Prps2 (Ribose-phosphate pyrophosphokinase 2) in Mus musculus [Q9CS42] (entries 1 to 155 of 311)

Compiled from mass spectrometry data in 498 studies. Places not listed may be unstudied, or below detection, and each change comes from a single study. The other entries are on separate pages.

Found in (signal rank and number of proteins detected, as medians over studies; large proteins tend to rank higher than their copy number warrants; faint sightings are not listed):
- CGR8 cells: #320 of 6000 (1 study)
- MIN6 cells: #400 of 8300 (1 study)
- activated T cells: #210 of 2300 (1 study)
- GT1-7 cells: #310 of 3700 (1 study)
- activated splenocytes: #370 of 5000 (1 study)
- cultured microglia: #500 of 7000 (1 study)
- spleen T cells: #360 of 3300 (1 study)
- IMG microglial cells: #580 of 7700 (2 studies, 490 to 670)
- gonadal white adipocytes: #600 of 7600 (1 study)
- hematopoietic progenitor cells: #630 of 6600 (1 study)
- bone marrow pro/pre-B cells: #520 of 4200 (1 study)
- thymus: #720 of 7800 (3 studies, 610 to 1400)
- gastruloids: #610 of 5000 (1 study)
- nucleus pulposus: #570 of 4300 (1 study)
- bone marrow: #700 of 6200 (3 studies, 580 to 970)
- hippocampal neurons: #790 of 8000 (1 study)
- LM3 cells: #680 of 5800 (1 study)
- alveolar type 2 cells: #580 of 3700 (1 study)
- spinal cord stem cell cultures: #670 of 4900 (1 study)
- NCU10K cells: #590 of 3600 (1 study)
- muscle: #590 of 3500 (1 study)
- type II pneumocytes: #410 of 1600 (1 study)
- pancreatic cancer cells: #900 of 7100 (1 study)
- pluripotent stem cells: #910 of 7000 (1 study)
- pancreatic epithelial cells: #800 of 5400 (1 study)
- intestinal epithelial cells: #940 of 7300 (1 study)
- spinal cord neural stem cells: #830 of 5400 (1 study)
- gonadal adipose tissue: #940 of 6400 (1 study)
- microglia: #880 of 5600 (10 studies, middle half 570 to 1300)
- pancreatic cancer organoids: #840 of 5100 (1 study)
- stomach: #1000 of 7700 (3 studies, 330 to 1100)
- fetal liver HSPCs: #740 of 3800 (1 study)
- AML cells: #930 of 5600 (1 study)
- gastric epithelial cells: #830 of 4400 (1 study)
- subcutaneous white adipose tissue: #980 of 6100 (1 study)
- Hoxb8 progenitor cells: #880 of 4800 (1 study)
- 3T3-L1 adipocytes: #700 of 3000 (1 study)
- reprogrammed hepatocytes: #790 of 3800 (1 study)
- cortical cultures (Mus musculus with Human alphaherpesvirus 1): #830 of 4100 (1 study)
- splenic red pulp macrophages: #1100 of 6400 (1 study)
- bone marrow monocytes: #850 of 4100 (1 study)
- mammary tumor cells: #710 of 2800 (2 studies, 630 to 800)
- BV-2 cells: #1100 of 6100 (4 studies, 440 to 3100)
- immortalized macrophages: #840 of 3400 (2 studies, 810 to 860)
- cortical cultures: #970 of 4200 (1 study)
- Th2 cells: #1300 of 7200 (2 studies, 1100 to 1400)
- large intestine: #1300 of 7300 (1 study)
- spleen B cells: #1200 of 5900 (2 studies, 390 to 2000)
- Y1 cells: #910 of 3400 (1 study)
- CD8+ T cells: #1300 of 6600 (12 studies, middle half 630 to 1700)
- marginal zone B cells: #1100 of 4900 (1 study)
- splenic marginal zone B cells: #1100 of 4900 (1 study)
- CD4+ T cells: #1300 of 6600 (8 studies, middle half 1100 to 1500)
- RAW264.7 cells: #930 of 3300 (4 studies, 460 to 2100)
- forebrain: #1400 of 7600 (1 study)
- Pfa1 cells: #1000 of 4100 (1 study)
- preosteoclasts: #1200 of 5600 (1 study)
- T cells: #1200 of 5100 (4 studies, 310 to 2000)
- blood myeloid cells: #1300 of 6000 (1 study)
- colon: #1200 of 4800 (7 studies, 440 to 2700)
- Ba/F3 cells: #1200 of 4900 (3 studies, 580 to 2500)
- small intestine: #1300 of 6000 (2 studies, 990 to 1600)
- thoracic aorta: #1500 of 7900 (1 study)
- lens fiber cells: #830 of 2300 (1 study)
- ovary: #1500 of 6900 (2 studies, 240 to 2700)
- T-cell blasts: #1200 of 4100 (1 study)
- pancreas: #1600 of 7400 (2 studies, 1200 to 1900)
- calvaria: #1200 of 4600 (1 study)
- primary myoblasts: #1400 of 6000 (1 study)
- dorsal root ganglion macrophages: #800 of 1900 (1 study)
- bone marrow stromal cells: #530 of 800 (1 study)
- spleen: #1500 of 6300 (12 studies, middle half 590 to 2100)
- iKras PDAC cells: #1300 of 5100 (1 study)
- mixed forebrain culture: #1100 of 3300 (1 study)
- lung: #1400 of 5700 (18 studies, middle half 900 to 1800)
- kidney: #1400 of 5100 (25 studies, middle half 900 to 2100)
- superior mesenteric artery: #940 of 2400 (1 study)
- C2C12 myotubes: #1200 of 3700 (2 studies, 510 to 1800)
- intestine: #1700 of 7600 (3 studies, 1000 to 2000)
- jejunum: #1400 of 5400 (3 studies, 1200 to 2800)
- B cells: #1500 of 6000 (3 studies, 380 to 4500)
- astrocytes: #1600 of 6800 (2 studies, 380 to 2900)
- γδT17 cells: #1600 of 6100 (1 study)
- soleus muscle: #1400 of 5100 (2 studies, 1200 to 1600)
- kidney medullary cells: #1300 of 4200 (1 study)
- granulosa cells: #1100 of 3200 (1 study)
- blood progenitor cells: #1800 of 8300 (1 study)
- C2C12 cells: #1600 of 6100 (2 studies, 1100 to 2000)
- peritoneal macrophages: #1700 of 6800 (1 study)
- spinal cord macrophages: #1900 of 8400 (1 study)
- bone marrow-derived macrophages (Mus musculus with Mycobacterium avium): #950 of 2100 (1 study)
- sperm: #1400 of 4200 (3 studies, 940 to 1500)
- skeletal muscle: #1400 of 4600 (5 studies, 650 to 2800)
- forearm bone: #1700 of 6400 (1 study)
- retinal progenitor cells: #1500 of 4700 (1 study)
- pre-B cells: #1200 of 3000 (2 studies, 1100 to 1200)
- Paneth cells: #1400 of 4600 (1 study)
- intestinal organoids: #1400 of 4600 (3 studies, 1400 to 1600)
- lung tumor-derived cells: #920 of 1800 (1 study)
- naive CD4+ T cells: #1200 of 3100 (3 studies, 900 to 1700)
- lung tumor: #1500 of 5000 (2 studies, 1400 to 1600)
- bEnd.3 cells: #1600 of 5300 (2 studies, 1300 to 1900)
- hepatoma cells: #2000 of 8600 (1 study)
- neural stem cells: #1300 of 3600 (4 studies, 710 to 2100)
- peripheral nerve: #1200 of 2900 (1 study)
- striatum: #1800 of 6100 (6 studies, 680 to 4800)
- CT26 cells: #1100 of 2100 (1 study)
- naive CD8+ T cells: #1600 of 4700 (2 studies, 720 to 2500)
- splenic CD4+ T cells: #960 of 1700 (1 study)
- embryonic fibroblasts: #1600 of 5000 (21 studies, middle half 1400 to 2600)
- mini-oocytes: #1800 of 6000 (1 study)
- neural progenitor cells: #1600 of 4600 (2 studies, 1300 to 2000)
- femur: #1900 of 6200 (1 study)
- bone marrow-derived macrophages: #1600 of 4800 (10 studies, middle half 1300 to 2300)
- brain endothelial cells: #1700 of 4900 (4 studies, 460 to 2600)
- heart: #1800 of 5500 (9 studies, middle half 1100 to 3100)
- Paneth cells (Mus musculus with Salmonella enterica): #1600 of 4600 (1 study)
- immortalized bone marrow-derived macrophages: #1600 of 3900 (4 studies, 1000 to 2100)
- RAW264.7 cells (Mus musculus with Streptococcus suis): #1400 of 2800 (1 study)
- natural killer cells: #1700 of 4600 (2 studies, 1400 to 2100)
- cytotoxic T cells: #2100 of 6600 (5 studies, 710 to 2300)
- pelvis: #2000 of 6100 (1 study)
- Hepa 1-6 cells: #2000 of 6100 (2 studies, 930 to 3100)
- kidney glomerulus: #2400 of 8800 (1 study)
- activated B cells: #2300 of 7800 (2 studies, 2000 to 2600)
- kidney cortex: #1100 of 1700 (1 study)
- hypothalamus: #2000 of 5500 (2 studies, 1600 to 2300)
- reticulocytes: #1200 of 2000 (1 study)
- neuroblastoma tumor: #2400 of 8200 (2 studies, 2000 to 2800)
- peritoneal exudate cells: #1800 of 4700 (1 study)
- heart infarct border zone: #1400 of 2900 (1 study)
- cortico-hippocampal neurons: #1700 of 3800 (1 study)
- Hoxb8-derived neutrophils: #1700 of 3900 (1 study)
- cardiac outflow tract: #2200 of 6200 (1 study)
- frontal cortex: #2100 of 5400 (2 studies, 2000 to 2100)
- preCFU-E bone marrow progenitors: #1900 of 4400 (1 study)
- small intestine epithelium: #1900 of 4200 (2 studies, 1600 to 2100)
- embryo: #2200 of 5700 (1 study)
- podocytes: #2500 of 7400 (1 study)
- activated CD4+ T cells: #1900 of 4400 (1 study)
- cortical neurons: #2200 of 5500 (4 studies, 300 to 3500)
- hippocampus: #2100 of 5200 (25 studies, middle half 1700 to 2500)
- pancreatic islets: #2300 of 5900 (5 studies, 140 to 3400)
- kidney tubules: #2300 of 6100 (2 studies, 1700 to 3000)
- CLU177 cells: #1900 of 4100 (1 study)
- preMegE bone marrow progenitors: #2000 of 4200 (1 study)
- skin fibroblasts: #2200 of 5400 (1 study)
- small cell lung cancer cells: #2300 of 5700 (1 study)
- Th17 cells: #1700 of 3100 (1 study)
- corpus callosum: #2200 of 5100 (2 studies, 1000 to 3300)
- hematopoietic stem cells: #2200 of 5100 (2 studies, 670 to 3700)
- spinal cord: #2300 of 5400 (2 studies, 2000 to 2500)
- lymph node T cells: #2600 of 7000 (1 study)
- proximal colon: #2400 of 5900 (1 study)
- calvarial osteoblasts: #2200 of 4800 (1 study)